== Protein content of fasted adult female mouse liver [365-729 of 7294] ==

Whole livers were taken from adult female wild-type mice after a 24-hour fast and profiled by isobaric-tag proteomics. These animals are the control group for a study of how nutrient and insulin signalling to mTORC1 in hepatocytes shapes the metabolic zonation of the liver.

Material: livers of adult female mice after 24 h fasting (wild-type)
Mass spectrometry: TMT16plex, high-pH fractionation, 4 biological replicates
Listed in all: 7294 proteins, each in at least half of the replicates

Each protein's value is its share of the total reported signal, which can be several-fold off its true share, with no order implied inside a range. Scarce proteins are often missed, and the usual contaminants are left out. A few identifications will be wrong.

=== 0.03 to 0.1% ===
gene,name
A1cf,APOBEC1 complementation factor
Aadac,Arylacetamide deacetylase
Aadat,"Kynurenine/alpha-aminoadipate aminotransferase, mitochondrial"
Abat,"4-aminobutyrate aminotransferase, mitochondrial"
Abca6,ATP-binding cassette sub-family A member 6
Abcc3,ATP-binding cassette sub-family C member 3
Abcf1,ATP-binding cassette sub-family F member 1
Acaa1a,"3-ketoacyl-CoA thiolase A, peroxisomal"
Acad10,Acyl-CoA dehydrogenase family member 10
Acad8,"Isobutyryl-CoA dehydrogenase, mitochondrial"
Acad9,"Complex I assembly factor ACAD9, mitochondrial"
Acat2,"Acetyl-CoA acetyltransferase, cytosolic"
Acot12,Acetyl-coenzyme A thioesterase
Acox2,Peroxisomal acyl-coenzyme A oxidase 2
Acsm3,"Acyl-coenzyme A synthetase ACSM3, mitochondrial"
Acss2,"Acetyl-coenzyme A synthetase, cytoplasmic"
Acss3,"Acyl-CoA synthetase short-chain family member 3, mitochondrial"
Actn1,Alpha-actinin-1
Acy1,Aminoacylase-1
Adhfe1,"Hydroxyacid-oxoacid transhydrogenase, mitochondrial"
Afdn,Afadin
Afg3l2,Mitochondrial inner membrane m-AAA protease component AFG3L2
Ahsg,Alpha-2-HS-glycoprotein
Akr1c19,"Aldo-keto reductase family 1, member C19"
Akr1d1,Aldo-keto reductase family 1 member D1
Akr7a2,Aflatoxin B1 aldehyde reductase member 2
Alad,Delta-aminolevulinic acid dehydratase
Aldh7a1,Alpha-aminoadipic semialdehyde dehydrogenase
Amacr,Alpha-methylacyl-CoA racemase
Amdhd1,Probable imidazolonepropionase
Ank1,Ankyrin-1
Anxa2,Annexin A2
Anxa4,Annexin A4
Anxa5,Annexin A5
Aox1,Aldehyde oxidase 1
Ap2a1,AP-2 complex subunit alpha-1
Ap2a2,AP-2 complex subunit alpha-2
Ap3b1,AP-3 complex subunit beta-1
Apeh,Acylamino-acid-releasing enzyme
Apmap,Adipocyte plasma membrane-associated protein
Apoh,Beta-2-glycoprotein 1
Arcn1,Coatomer subunit delta
Arf1/Arf3,ADP-ribosylation factor 1
Arhgdia,Rho GDP-dissociation inhibitor 1
As3mt,Arsenite methyltransferase
Aspdh,Aspartate dehydrogenase domain-containing protein
Atad3a,ATPase family AAA domain-containing protein 3A
Atic,Bifunctional purine biosynthesis protein ATIC
Atp1b1,Sodium/potassium-transporting ATPase subunit beta-1
Atp6v1a,V-type proton ATPase catalytic subunit A
Azgp1,Zinc-alpha-2-glycoprotein
Baat,Bile acid-CoA:amino acid N-acyltransferase
Bcap31,B-cell receptor-associated protein 31
Blvrb,Flavin reductase (NADPH)
Bphl,Serine hydrolase BPHL
C5,Complement C5
Ca2,Carbonic anhydrase 2
Cald1,Caldesmon 1
Cap1,Adenylyl cyclase-associated protein 1
Cars1,"Cysteine--tRNA ligase, cytoplasmic"
Cast,Calpastatin
Cbr1,Carbonyl reductase [NADPH] 1
Ccdc47,PAT complex subunit CCDC47
Cct6a,T-complex protein 1 subunit zeta
Cdc42bpb,Serine/threonine-protein kinase MRCK beta
Ces1,Liver carboxylesterase 1
Ces1c,Carboxylesterase 1C
Ces2e,Pyrethroid hydrolase Ces2e
Ces3a,Carboxylesterase 3A
Cfh,Complement factor H
Cgn,Cingulin
Chd4,Chromodomain-helicase-DNA-binding protein 4
Chdh,"Choline dehydrogenase, mitochondrial"
Clpx,"ATP-dependent clpX-like chaperone, mitochondrial"
Cmbl,Carboxymethylenebutenolidase homolog
Cndp2,Cytosolic non-specific dipeptidase
Cnot1,CCR4-NOT transcription complex subunit 1
Col14a1,Collagen alpha-1(XIV) chain
Col6a1,Collagen alpha-1(VI) chain
Copg1,Coatomer subunit gamma-1
Cpox,"Oxygen-dependent coproporphyrinogen-III oxidase, mitochondrial"
Cs,"Citrate synthase, mitochondrial"
Csde1,Cold shock domain-containing protein E1
Cse1l,Exportin-2
Ctnnb1,Catenin beta-1
Ctnnd1,Catenin delta-1
Ctsd,Cathepsin D
Cul1,Cullin-1
Cycs,"Cytochrome c, somatic"
Cyp1a2,Cytochrome P450 1A2
Cyp27a1,"Sterol 26-hydroxylase, mitochondrial"
Cyp2a5,Cytochrome P450 2A5
Cyp2b9,Cytochrome P450 2B9
Cyp3a13,Cytochrome P450 3A13
Cyp4a14,Cytochrome P450 4A14
Dars1,"Aspartate--tRNA ligase, cytoplasmic"
Dctn1,Dynactin subunit 1
Ddb1,DNA damage-binding protein 1
Ddost,Dolichyl-diphosphooligosaccharide--protein glycosyltransferase 48 kDa subunit
Ddx1,ATP-dependent RNA helicase DDX1
Ddx21,Nucleolar RNA helicase 2
Ddx3x/D1Pas1,ATP-dependent RNA helicase DDX3X
Ddx46,Probable ATP-dependent RNA helicase DDX46
Ddx5,Probable ATP-dependent RNA helicase DDX5
Decr2,"Peroxisomal 2,4-dienoyl-CoA reductase [(3E)-enoyl-CoA-producing]"
Dglucy,"D-glutamate cyclase, mitochondrial"
Dhfr,Dihydrofolate reductase
Dhx15,ATP-dependent RNA helicase DHX15
Dhx9,ATP-dependent RNA helicase A
Dlat,"Dihydrolipoyllysine-residue acetyltransferase component of pyruvate dehydrogenase complex, mitochondrial"
Dld,"Dihydrolipoyl dehydrogenase, mitochondrial"
Dnajc3,DnaJ homolog subfamily C member 3
Dnm1l,Dynamin-1-like protein
Dnm2,Dynamin-2
Dpp3,Dipeptidyl peptidase 3
Dpysl2,Dihydropyrimidinase-related protein 2
Dstn,Destrin
Echdc1,Ethylmalonyl-CoA decarboxylase
Echdc3,"Enoyl-CoA hydratase domain-containing protein 3, mitochondrial"
Eci1,"Enoyl-CoA delta isomerase 1, mitochondrial"
Ecpas,Proteasome adapter and scaffold protein ECM29
Eef1g,Elongation factor 1-gamma
Ehd1,EH domain-containing protein 1
Eif2s3x/Eif2s3y,"Eukaryotic translation initiation factor 2 subunit 3, X-linked"
Eif3b,Eukaryotic translation initiation factor 3 subunit B
Eif3d,Eukaryotic translation initiation factor 3 subunit D
Eif5,Eukaryotic translation initiation factor 5
Eif5b,Eukaryotic translation initiation factor 5B
Emc1,ER membrane protein complex subunit 1
Enpep,Glutamyl aminopeptidase
Entpd5,Ectonucleoside triphosphate diphosphohydrolase 5
Epb41,Protein 4.1
Ephx1,Epoxide hydrolase 1
F2,Prothrombin
Faah,Fatty-acid amide hydrolase 1
FAM120A,Constitutive coactivator of PPAR-gamma-like protein 1
Fermt2,Fermitin family homolog 2
Fgg,Fibrinogen gamma chain
Fggy,FGGY carbohydrate kinase domain-containing protein
Fh,"Fumarate hydratase, mitochondrial"
Fkbp4,Peptidyl-prolyl cis-trans isomerase FKBP4
Fkbp5,Peptidyl-prolyl cis-trans isomerase FKBP5
Fmo1,Flavin-containing monooxygenase 1
Fth1,Ferritin heavy chain
Galm,Galactose mutarotase
Gart,Trifunctional purine biosynthetic protein adenosine-3
Gcat,"2-amino-3-ketobutyrate coenzyme A ligase, mitochondrial"
Gfm1,"Elongation factor G, mitochondrial"
Glo1,Lactoylglutathione lyase
Glod4,Glyoxalase domain-containing protein 4
Glyctk,Glycerate kinase
Gne,Bifunctional UDP-N-acetylglucosamine 2-epimerase/N-acetylmannosamine kinase
Gphn,Gephyrin
Gpi,Glucose-6-phosphate isomerase
Gpt,Alanine aminotransferase 1
Gpt2,Alanine aminotransferase 2
Gpx1,Glutathione peroxidase 1
Gspt1,Eukaryotic peptide chain release factor GTP-binding subunit ERF3A
Gss,Glutathione synthetase
Gsta3,Glutathione S-transferase A3
Gstm2,Glutathione S-transferase Mu 2
Gvin1,Interferon-induced very large GTPase 1
Gys2,"Glycogen [starch] synthase, liver"
H2-K1,"H-2 class I histocompatibility antigen, K-B alpha chain"
H2bc7/Hist1h2bp/H2bc12,Histone H2B type 1-F/J/L
H6pd,GDH/6PGL endoplasmic bifunctional protein
Hal,Histidine ammonia-lyase
Hars1,"Histidine--tRNA ligase, cytoplasmic"
Hebp1,Heme-binding protein 1
Hectd1,E3 ubiquitin-protein ligase HECTD1
Hgd,"Homogentisate 1,2-dioxygenase"
Hibadh,"3-hydroxyisobutyrate dehydrogenase, mitochondrial"
Hmgb1,High mobility group protein B1
Hnrnpab,Heterogeneous nuclear ribonucleoprotein A/B
Hnrnpd,Heterogeneous nuclear ribonucleoprotein D0
Hnrnpf,Heterogeneous nuclear ribonucleoprotein F
Hnrnpk,Heterogeneous nuclear ribonucleoprotein K
Hnrnpul2,Heterogeneous nuclear ribonucleoprotein U-like protein 2
Hoga1,"4-hydroxy-2-oxoglutarate aldolase, mitochondrial"
Hsd17b12,Very-long-chain 3-oxoacyl-CoA reductase
Hsd17b2,Estradiol 17-beta-dehydrogenase 2
Hsd17b4,Peroxisomal multifunctional enzyme type 2
Hsp90aa1,Heat shock protein HSP 90-alpha
Hspe1,"10 kDa heat shock protein, mitochondrial"
Hsph1,Heat shock protein 105 kDa
Iah1,Isoamyl acetate-hydrolyzing esterase 1 homolog
Iars1,"Isoleucine--tRNA ligase, cytoplasmic"
Iars2,"Isoleucine--tRNA ligase, mitochondrial"
Idh3a,"Isocitrate dehydrogenase [NAD] subunit alpha, mitochondrial"
Idh3b,Isocitrate dehydrogenase
Ighg2b,Immunoglobulin heavy constant gamma 2B
Igkc,Immunoglobulin kappa constant
Inmt,Indolethylamine N-methyltransferase
Iqgap1,Ras GTPase-activating-like protein IQGAP1
Isoc2a,Isochorismatase domain-containing protein 2A
Itgb1,Integrin beta-1
Itih1,Inter-alpha-trypsin inhibitor heavy chain H1
Itih2,Inter-alpha-trypsin inhibitor heavy chain H2
Itih4,"Inter alpha-trypsin inhibitor, heavy chain 4"
Itpr2,"Inositol 1,4,5-trisphosphate-gated calcium channel ITPR2"
Ivd,"Isovaleryl-CoA dehydrogenase, mitochondrial"
Jup,Junction plakoglobin
Khsrp,Far upstream element-binding protein 2
Kif13b,Kinesin-like protein
Kif5b,Kinesin-1 heavy chain
Krt8,"Keratin, type II cytoskeletal 8"
Lactb,"Serine beta-lactamase-like protein LACTB, mitochondrial"
Larp1,La-related protein 1
Lcp1,Plastin-2
Letm1,Mitochondrial proton/calcium exchanger protein
Lima1,LIM domain and actin-binding protein 1
Lmna,Prelamin-A/C
Lmnb1,Lamin-B1
Lmnb2,Lamin-B2
Lrba,Lipopolysaccharide-responsive and beige-like anchor protein
Lta4h,Leukotriene A-4 hydrolase
Macroh2a1,Core histone macro-H2A.1
Man2a1,Alpha-mannosidase 2
Map4,Microtubule-associated protein 4
Mars1,"Methionine--tRNA ligase, cytoplasmic"
Matr3,Matrin-3
Mia2,Melanoma inhibitory activity protein 2
Mlycd,"Malonyl-CoA decarboxylase, mitochondrial"
Mogs,Mannosyl-oligosaccharide glucosidase
Mtarc1,Mitochondrial amidoxime-reducing component 1
Mtor,Serine/threonine-protein kinase mTOR
Mvp,Major vault protein
Mybbp1a,Myb-binding protein 1A
Myh10,Myosin-10
Myo1c,Unconventional myosin-Ic
Myo6,Unconventional myosin-VI
Nadk2,"NAD kinase 2, mitochondrial"
Nampt,Nicotinamide phosphoribosyltransferase
Naprt,Nicotinate phosphoribosyltransferase
Nars1,"Asparagine--tRNA ligase, cytoplasmic"
Ndrg2,Protein NDRG2
Ndufa13,NADH dehydrogenase [ubiquinone] 1 alpha subcomplex subunit 13
Ndufa9,"NADH dehydrogenase [ubiquinone] 1 alpha subcomplex subunit 9, mitochondrial"
Ndufs2,"NADH dehydrogenase [ubiquinone] iron-sulfur protein 2, mitochondrial"
Nit2,Omega-amidase NIT2
Nono,Non-POU domain-containing octamer-binding protein
Npepps,Puromycin-sensitive aminopeptidase
Npm1,Nucleophosmin
Nqo2,Ribosyldihydronicotinamide dehydrogenase [quinone]
Oat,"Ornithine aminotransferase, mitochondrial"
Pa2g4,Proliferation-associated protein 2G4
Pabpc1,Polyadenylate-binding protein 1
Parp9,Protein mono-ADP-ribosyltransferase PARP9
Pdha1,"Pyruvate dehydrogenase E1 component subunit alpha, somatic form, mitochondrial"
Pdia5,Protein disulfide-isomerase A5
Pdlim5,PDZ and LIM domain protein 5
Pdzk1,Na(+)/H(+) exchange regulatory cofactor NHE-RF3
Pfn1,Profilin-1
Pgam1,Phosphoglycerate mutase 1
Pgd,"6-phosphogluconate dehydrogenase, decarboxylating"
Phb1,Prohibitin 1
Pi4ka,Phosphatidylinositol 4-kinase alpha
Pipox,Peroxisomal sarcosine oxidase
Pitrm1,"Presequence protease, mitochondrial"
Pkm,Pyruvate kinase PKM
Pls3,Plastin-3
Plxnb2,Plexin-B2
Pnp,Purine nucleoside phosphorylase
Ppa1,Inorganic pyrophosphatase
Ppid,Peptidyl-prolyl cis-trans isomerase D
Ppp2r1a,Serine/threonine-protein phosphatase 2A 65 kDa regulatory subunit A alpha isoform
Prdx2,Peroxiredoxin-2
Prdx5,"Peroxiredoxin-5, mitochondrial"
Prodh,"Proline dehydrogenase 1, mitochondrial"
Prodh2,Hydroxyproline dehydrogenase
Psma1,Proteasome subunit alpha type-1
Psma6,Proteasome subunit alpha type-6
Psmb5,Proteasome subunit beta type-5
Psmc1,26S proteasome regulatory subunit 4
Psmc2,26S proteasome regulatory subunit 7
Psmc4,26S proteasome regulatory subunit 6B
Psmc5,26S proteasome regulatory subunit 8
Psmd11,26S proteasome non-ATPase regulatory subunit 11
Psmd12,26S proteasome non-ATPase regulatory subunit 12
Psmd2,26S proteasome non-ATPase regulatory subunit 2
Psmd3,26S proteasome non-ATPase regulatory subunit 3
Q91V76,Ester hydrolase C11orf54 homolog
Qars1,Glutamine--tRNA ligase
Rab18,Ras-related protein Rab-18
Rab1a,small monomeric GTPase
Rack1,Small ribosomal subunit protein RACK1
Rai14,Ankycorbin
Rars1,"Arginine--tRNA ligase, cytoplasmic"
Rdh16f1,RDH16 family member 1
Rdx,Radixin
Rmdn2,Regulator of microtubule dynamics protein 2
Rmdn3,Regulator of microtubule dynamics protein 3
Rnf213,E3 ubiquitin-protein ligase RNF213
Rnpep,Aminopeptidase B
Rpl10a,Large ribosomal subunit protein uL1
Rpl11,Large ribosomal subunit protein uL5
Rpl5,Large ribosomal subunit protein uL18
Rpl6,Large ribosomal subunit protein eL6
Rplp0,Large ribosomal subunit protein uL10
Rpn2,Dolichyl-diphosphooligosaccharide--protein glycosyltransferase subunit 2
Rps11,Small ribosomal subunit protein uS17
Rps3,Small ribosomal subunit protein uS3
Rps6,Small ribosomal subunit protein eS6
Rpsa,Small ribosomal subunit protein uS2
Rtcb,RNA-splicing ligase RtcB homolog
Samhd1,Deoxynucleoside triphosphate triphosphohydrolase SAMHD1
Sars1,"Serine--tRNA ligase, cytoplasmic"
Sdhb,"Succinate dehydrogenase [ubiquinone] iron-sulfur subunit, mitochondrial"
Sec14l4,SEC14-like protein 4
Sec23a,Protein transport protein Sec23A
Sec24c,"SEC24 homolog C, COPII coat complex component"
Sec63,Translocation protein SEC63 homolog
Serbp1,SERPINE1 mRNA-binding protein 1
Serpina1d,Alpha-1-antitrypsin 1-4
Serpinc1,Antithrombin-III
Sf3a1,Splicing factor 3A subunit 1
Sfpq,"Splicing factor, proline- and glutamine-rich"
Sgpl1,Sphingosine-1-phosphate lyase 1
Slc25a10,Mitochondrial dicarboxylate carrier
Slc25a11,Mitochondrial 2-oxoglutarate/malate carrier protein
Slc25a15,Mitochondrial ornithine transporter 1
Slc4a1,Band 3 anion transport protein
Smarca5,SWI/SNF-related matrix-associated actin-dependent regulator of chromatin subfamily A member 5
Smc1a,Structural maintenance of chromosomes protein 1A
Smc3,Structural maintenance of chromosomes protein 3
Snx2,Sorting nexin-2
Sorbs2,Sorbin and SH3 domain containing 2
Spag9,C-Jun-amino-terminal kinase-interacting protein 4
Spr,Sepiapterin reductase
Srp68,Signal recognition particle subunit SRP68
Srp72,Signal recognition particle subunit SRP72
Ssb,Lupus La protein homolog
Sult1a1,Sulfotransferase
Sult1d1,Sulfotransferase 1 family member D1
Sult2a1,Sulfotransferase 2A1
Suox,"Sulfite oxidase, mitochondrial"
Syncrip,Heterogeneous nuclear ribonucleoprotein Q
Taldo1,Transaldolase
Tcp1,T-complex protein 1 subunit alpha
Thrap3,Thyroid hormone receptor-associated protein 3
Tjp1,Tight junction protein 1
Tln2,Talin-2
Tns1,Tensin-1
Top2b,DNA topoisomerase 2-beta
Tpi1,Triosephosphate isomerase
Tpm3,"Tropomyosin 3, gamma"
Tpp2,Tripeptidyl-peptidase 2
Ttc38,Tetratricopeptide repeat protein 38
Txnrd1,"Thioredoxin reductase 1, cytoplasmic"
Ugt2a3,UDP-glucuronosyltransferase 2A3
Ugt2b1,UDP-glucuronosyltransferase
Ugt2b36,UDP-glucuronosyltransferase
Ugt3a2,UDP-glucuronosyltransferase 3A2
Upf1,Regulator of nonsense transcripts 1
Uqcrc1,"Cytochrome b-c1 complex subunit 1, mitochondrial"
Uqcrc2,"Cytochrome b-c1 complex subunit 2, mitochondrial"
Uso1,General vesicular transport factor p115
Usp14,Ubiquitin carboxyl-terminal hydrolase 14
Usp5,Ubiquitin carboxyl-terminal hydrolase 5
Vapa,Vesicle-associated membrane protein-associated protein A
Vps35,Vacuolar protein sorting-associated protein 35
Wdr1,WD repeat-containing protein 1
Xpo1,Exportin-1
Xylb,Xylulose kinase
Ywhaz,14-3-3 protein zeta/delta